**Histidine ammonia-lyase (hutH), Vibrio cholerae**

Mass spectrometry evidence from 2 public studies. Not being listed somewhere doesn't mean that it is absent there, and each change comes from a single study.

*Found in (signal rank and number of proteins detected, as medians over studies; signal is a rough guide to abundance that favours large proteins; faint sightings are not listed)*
• cultured cells — #260 of 2200 (1 study)

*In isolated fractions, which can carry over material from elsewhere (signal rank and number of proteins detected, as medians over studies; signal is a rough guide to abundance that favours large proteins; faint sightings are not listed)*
• cultured cells, membranes — #450 of 1700 (1 study)

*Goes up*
• rpoN knockout vs wild type — Vibrio cholerae cells — 1.3-fold (n=4)